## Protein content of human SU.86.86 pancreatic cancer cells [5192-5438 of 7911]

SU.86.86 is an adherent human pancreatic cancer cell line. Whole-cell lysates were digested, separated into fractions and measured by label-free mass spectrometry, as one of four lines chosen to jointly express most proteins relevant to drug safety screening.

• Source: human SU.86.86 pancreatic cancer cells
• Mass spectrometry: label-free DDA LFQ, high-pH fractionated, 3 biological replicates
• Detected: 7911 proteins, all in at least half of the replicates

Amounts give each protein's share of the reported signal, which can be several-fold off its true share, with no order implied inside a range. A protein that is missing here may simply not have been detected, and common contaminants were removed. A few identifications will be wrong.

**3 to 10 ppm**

| gene name | description |
| --- | --- |
| ABCB8 | Mitochondrial potassium channel ATP-binding subunit |
| ACAD11 | Acyl-CoA dehydrogenase family member 11 |
| ACOT4 | Peroxisomal succinyl-coenzyme A thioesterase |
| ACP7 | Acid phosphatase type 7 |
| ADIPOR1 | Adiponectin receptor protein 1 |
| AFTPH | Aftiphilin |
| AJUBA | LIM domain-containing protein ajuba |
| AK1 | Adenylate kinase isoenzyme 1 |
| ALG6 | Dolichyl pyrophosphate Man9GlcNAc2 alpha-1,3-glucosyltransferase |
| AMACR | Alpha-methylacyl-CoA racemase |
| AMPD3 | AMP deaminase 3 |
| ANKRD27 | Ankyrin repeat domain-containing protein 27 |
| ANKRD28 | Serine/threonine-protein phosphatase 6 regulatory ankyrin repeat subunit A |
| ANKZF1 | tRNA endonuclease ANKZF1 |
| APPL1 | DCC-interacting protein 13-alpha |
| ARHGAP5 | Rho GTPase-activating protein 5 |
| ARHGEF17 | Rho guanine nucleotide exchange factor 17 |
| ARHGEF18 | Rho guanine nucleotide exchange factor 18 |
| ARRB2 | Beta-arrestin-2 |
| ATF1 | Cyclic AMP-dependent transcription factor ATF-1 |
| ATG9A | Autophagy-related protein 9A |
| BMI1 | Polycomb complex protein BMI-1 |
| BRMS1 | Breast cancer metastasis-suppressor 1 |
| C2CD2L | Phospholipid transfer protein C2CD2L |
| C8orf33 | UPF0488 protein C8orf33 |
| CBLL1 | E3 ubiquitin-protein ligase Hakai |
| CCDC91 | Coiled-coil domain-containing protein 91 |
| CCM2 | Cerebral cavernous malformations 2 protein |
| CDC26 | Anaphase-promoting complex subunit CDC26 |
| CDC42EP4 | Cdc42 effector protein 4 |
| CEP170B | Centrosomal protein of 170 kDa protein B |
| CETN3 | Centrin-3 |
| CFAP298 | Cilia- and flagella-associated protein 298 |
| CHMP4A | Charged multivesicular body protein 4a |
| CHUK | Inhibitor of nuclear factor kappa-B kinase subunit alpha |
| CKAP2L | Cytoskeleton-associated protein 2-like |
| CLCN2 | Chloride channel protein 2 |
| CLN5 | Bis(monoacylglycero)phosphate synthase CLN5 |
| CMIP | C-Maf-inducing protein |
| COA1 | Cytochrome c oxidase assembly factor 1 homolog |
| CRIM1 | Cysteine-rich motor neuron 1 protein |
| CWC25 | Pre-mRNA-splicing factor CWC25 homolog |
| CXCL3 | C-X-C motif chemokine 3 |
| DCTN6 | Dynactin subunit 6 |
| DCUN1D3 | DCN1-like protein 3 |
| DENND4C | DENN domain-containing protein 4C |
| DNAJB2 | DnaJ homolog subfamily B member 2 |
| DNASE2 | Deoxyribonuclease-2-alpha |
| DNM3 | Dynamin-3 |
| DOHH | Deoxyhypusine hydroxylase |
| DONSON | Protein downstream neighbor of Son |
| DPM3 | Dolichol-phosphate mannosyltransferase subunit 3 |
| DPP7 | Dipeptidyl peptidase 2 |
| DSE | Dermatan-sulfate epimerase |
| DUS2 | tRNA-dihydrouridine(20) synthase [NAD(P)+]-like |
| DYNC2H1 | Cytoplasmic dynein 2 heavy chain 1 |
| DYNLT3 | Dynein light chain Tctex-type 3 |
| DYRK1A | Dual specificity tyrosine-phosphorylation-regulated kinase 1A |
| E2F4 | Transcription factor E2F4 |
| EMB | Embigin |
| EOGT | EGF domain-specific O-linked N-acetylglucosamine transferase |
| ETFDH | Electron transfer flavoprotein-ubiquinone oxidoreductase, mitochondrial |
| EXOC6 | Exocyst complex component 6 |
| FASTKD1 | FAST kinase domain-containing protein 1, mitochondrial |
| FBXO11 | F-box only protein 11 |
| FBXW11 | F-box/WD repeat-containing protein 11 |
| FKBP14 | Peptidyl-prolyl cis-trans isomerase FKBP14 |
| FN3K | Fructosamine-3-kinase |
| FOXP1 | Forkhead box protein P1 |
| G6PC3 | Glucose-6-phosphatase 3 |
| GFOD2 | Glucose-fructose oxidoreductase domain-containing protein 2 |
| GOLGA7B | Golgin subfamily A member 7B |
| GON4L | GON-4-like protein |
| GPS2 | G protein pathway suppressor 2 |
| GRK6 | G protein-coupled receptor kinase 6 |
| GTSE1 | G2 and S phase-expressed protein 1 |
| HACL1 | 2-hydroxyacyl-CoA lyase 1 |
| HAUS5 | HAUS augmin-like complex subunit 5 |
| HDDC2 | 5'-deoxynucleotidase HDDC2 |
| HEBP2 | Heme-binding protein 2 |
| HIF1AN | Hypoxia-inducible factor 1-alpha inhibitor |
| HMG20B | SWI/SNF-related matrix-associated actin-dependent regulator of chromatin subfamily E member 1-related |
| HOXB8 | Homeobox protein Hox-B8 |
| HPS5 | BLOC-2 complex member HPS5 |
| INPP5K | Inositol polyphosphate 5-phosphatase K |
| KANSL3 | KAT8 regulatory NSL complex subunit 3 |
| KAT6A | Histone acetyltransferase KAT6A |
| KAT8 | Histone acetyltransferase KAT8 |
| KCNK1 | Potassium channel subfamily K member 1 |
| KIF18A | Kinesin-like protein KIF18A |
| KLHL7 | Kelch-like protein 7 |
| LCORL | Ligand-dependent nuclear receptor corepressor-like protein |
| LRCH3 | DISP complex protein LRCH3 |
| LRP12 | Low-density lipoprotein receptor-related protein 12 |
| LRRN1 | Leucine-rich repeat neuronal protein 1 |
| MAFG | Transcription factor MafG |
| MAP4K5 | Mitogen-activated protein kinase kinase kinase kinase 5 |
| MASTL | Serine/threonine-protein kinase greatwall |
| MBD1 | Methyl-CpG-binding domain protein 1 |
| MCRS1 | Microspherule protein 1 |
| MDK | Midkine |
| MED19 | Mediator of RNA polymerase II transcription subunit 19 |
| MED28 | Mediator of RNA polymerase II transcription subunit 28 |
| MERTK | Tyrosine-protein kinase Mer |
| MFGE8 | Lactadherin |
| MICALL1 | MICAL-like protein 1 |
| MIGA1 | Mitoguardin 1 |
| MLLT1 | Protein ENL |
| MMGT1 | ER membrane protein complex subunit 5 |
| MMS22L | Protein MMS22-like |
| MOCS3 | Adenylyltransferase and sulfurtransferase MOCS3 |
| MON1B | Vacuolar fusion protein MON1 homolog B |
| MPV17L2 | Mpv17-like protein 2 |
| MREG | Melanoregulin |
| MSL1 | Male-specific lethal 1 homolog |
| MT-ND1 | NADH-ubiquinone oxidoreductase chain 1 |
| MTFP1 | Mitochondrial fission process protein 1 |
| MTIF3 | Translation initiation factor IF-3, mitochondrial |
| MTRES1 | Mitochondrial transcription rescue factor 1 |
| MTRF1 | Peptide chain release factor 1, mitochondrial |
| MYLK | Myosin light chain kinase, smooth muscle |
| NCOA6 | Nuclear receptor coactivator 6 |
| NDUFA3 | NADH dehydrogenase [ubiquinone] 1 alpha subcomplex subunit 3 |
| NDUFB7 | NADH dehydrogenase [ubiquinone] 1 beta subcomplex subunit 7 |
| NECAP2 | Adaptin ear-binding coat-associated protein 2 |
| NEMP1 | Nuclear envelope integral membrane protein 1 |
| NHSL1 | NHS-like protein 1 |
| NOL3 | Nucleolar protein 3 |
| NOPCHAP1 | NOP protein chaperone 1 |
| NUDT1 | Oxidized purine nucleoside triphosphate hydrolase |
| NUDT15 | Nucleotide triphosphate diphosphatase NUDT15 |
| OPLAH | 5-oxoprolinase |
| OVCA2 | Esterase OVCA2 |
| PAK6 | Serine/threonine-protein kinase PAK 6 |
| PBK | Lymphokine-activated killer T-cell-originated protein kinase |
| PBXIP1 | Pre-B-cell leukemia transcription factor-interacting protein 1 |
| PCSK9 | Proprotein convertase subtilisin/kexin type 9 |
| PDE8A | High affinity cAMP-specific and IBMX-insensitive 3',5'-cyclic phosphodiesterase 8A |
| PDK2 | [Pyruvate dehydrogenase (acetyl-transferring)] kinase isozyme 2, mitochondrial |
| PEF1 | Peflin |
| PEX10 | Peroxisome biogenesis factor 10 |
| PHF1 | PHD finger protein 1 |
| PHF10 | PHD finger protein 10 |
| PHF12 | PHD finger protein 12 |
| PIGA | Phosphatidylinositol N-acetylglucosaminyltransferase subunit A |
| PIP4P1 | Type 1 phosphatidylinositol 4,5-bisphosphate 4-phosphatase |
| PLA2G15 | Lysosomal phospholipase A and acyltransferase |
| PLEKHO2 | Pleckstrin homology domain-containing family O member 2 |
| PMF1 | Polyamine-modulated factor 1 |
| POGK | Pogo transposable element with KRAB domain |
| POLR3D | DNA-directed RNA polymerase III subunit RPC4 |
| POLR3E | DNA-directed RNA polymerase III subunit RPC5 |
| PPP3R1 | Calcineurin subunit B type 1 |
| PRAG1 | Inactive tyrosine-protein kinase PRAG1 |
| PRAME | Melanoma antigen preferentially expressed in tumors |
| PRKAG2 | 5'-AMP-activated protein kinase subunit gamma-2 |
| PSCA | Prostate stem cell antigen |
| PSMG3 | Proteasome assembly chaperone 3 |
| PTX3 | Pentraxin-related protein PTX3 |
| PXMP2 | Peroxisomal membrane protein 2 |
| QPCTL | Glutaminyl-peptide cyclotransferase-like protein |
| RAB29 | Ras-related protein Rab-7L1 |
| RAB39A | Ras-related protein Rab-39A |
| RAB3A | Ras-related protein Rab-3A |
| RASAL2 | Ras GTPase-activating protein nGAP |
| RBMX2 | RNA-binding motif protein, X-linked 2 |
| RC3H2 | Roquin-2 |
| RCOR3 | REST corepressor 3 |
| RGS17 | Regulator of G-protein signaling 17 |
| RGS20 | Regulator of G-protein signaling 20 |
| ROR1 | Inactive tyrosine-protein kinase transmembrane receptor ROR1 |
| RPH3AL | Rab effector Noc2 |
| SCPEP1 | Retinoid-inducible serine carboxypeptidase |
| SDHAF4 | Succinate dehydrogenase assembly factor 4, mitochondrial |
| SDHC | Succinate dehydrogenase cytochrome b560 subunit, mitochondrial |
| SDR39U1 | Epimerase family protein SDR39U1 |
| SEC22A | Vesicle-trafficking protein SEC22a |
| SERINC3 | Serine incorporator 3 |
| SERPINE1 | Plasminogen activator inhibitor 1 |
| SETD2 | Histone-lysine N-methyltransferase SETD2 |
| SFXN4 | Sideroflexin-4 |
| SGO2 | Shugoshin 2 |
| SGSH | N-sulphoglucosamine sulphohydrolase |
| SGSM2 | Small G protein signaling modulator 2 |
| SH2D4A | SH2 domain-containing protein 4A |
| SHPRH | E3 ubiquitin-protein ligase SHPRH |
| SLC25A46 | Mitochondrial outer membrane protein SLC25A46 |
| SLC52A2 | Solute carrier family 52, riboflavin transporter, member 2 |
| SMG9 | Nonsense-mediated mRNA decay factor SMG9 |
| SMIM20 | Small integral membrane protein 20 |
| SMN1 | Survival motor neuron protein |
| SMYD5 | Protein-lysine N-trimethyltransferase SMYD5 |
| SNAP91 | Clathrin coat assembly protein AP180 |
| SNAPC1 | snRNA-activating protein complex subunit 1 |
| SNX7 | Sorting nexin-7 |
| SOX9 | Transcription factor SOX-9 |
| ST7 | Suppressor of tumorigenicity 7 protein |
| STAP2 | Signal-transducing adaptor protein 2 |
| SYTL2 | Synaptotagmin-like protein 2 |
| SYTL4 | Synaptotagmin-like protein 4 |
| SZRD1 | SUZ RNA-binding domain-containing |
| TAF5L | TAF5-like RNA polymerase II p300/CBP-associated factor-associated factor 65 kDa subunit 5L |
| TBC1D15 | TBC1 domain family member 15 |
| TEFM | Transcription elongation factor, mitochondrial |
| TGFBR1 | TGF-beta receptor type-1 |
| TGOLN2 | Trans-Golgi network integral membrane protein 2 |
| TIMM8B | Mitochondrial import inner membrane translocase subunit Tim8 B |
| TLR2 | Toll-like receptor 2 |
| TM7SF2 | Delta(14)-sterol reductase TM7SF2 |
| TMC5 | Transmembrane channel-like protein 5 |
| TMC6 | Transmembrane channel-like protein 6 |
| TMEM128 | Transmembrane protein 128 |
| TMEM14C | Transmembrane protein 14C |
| TMEM184C | Transmembrane protein 184C |
| TMEM223 | Transmembrane protein 223 |
| TMEM41A | Transmembrane protein 41A |
| TMEM59 | Transmembrane protein 59 |
| TMEM97 | Sigma intracellular receptor 2 |
| TMPPE | Transmembrane protein with metallophosphoesterase domain |
| TMTC2 | Protein O-mannosyl-transferase TMTC2 |
| TNFRSF10D | Tumor necrosis factor receptor superfamily member 10D |
| TPD52L1 | Tumor protein D53 |
| TPRN | Taperin |
| TRAPPC6B | Trafficking protein particle complex subunit 6B |
| TRMT61B | tRNA (adenine(58)-N(1))-methyltransferase, mitochondrial |
| TRPV4 | Transient receptor potential cation channel subfamily V member 4 |
| TSPAN3 | Tetraspanin-3 |
| TTI2 | TELO2-interacting protein 2 |
| TXNDC11 | Thioredoxin domain-containing protein 11 |
| UBE2J2 | Ubiquitin-conjugating enzyme E2 J2 |
| UBR3 | E3 ubiquitin-protein ligase UBR3 |
| UNC119B | Protein unc-119 homolog B |
| URGCP | Up-regulator of cell proliferation |
| USP16 | Ubiquitin carboxyl-terminal hydrolase 16 |
| VPS13A | Intermembrane lipid transfer protein VPS13A |
| VPS26C | Vacuolar protein sorting-associated protein 26C |
| VPS37B | Vacuolar protein sorting-associated protein 37B |
| VPS41 | Vacuolar protein sorting-associated protein 41 homolog |
| WDR41 | WD repeat-containing protein 41 |
| XPO4 | Exportin-4 |
| YPEL5 | Protein yippee-like 5 |
| ZBTB40 | Zinc finger and BTB domain-containing protein 40 |
| ZBTB7B | Zinc finger and BTB domain-containing protein 7B |
| ZDHHC6 | Palmitoyltransferase ZDHHC6 |
| ZFYVE21 | Zinc finger FYVE domain-containing protein 21 |
| ZNF629 | Zinc finger protein 629 |
| ZNHIT1 | Zinc finger HIT domain-containing protein 1 |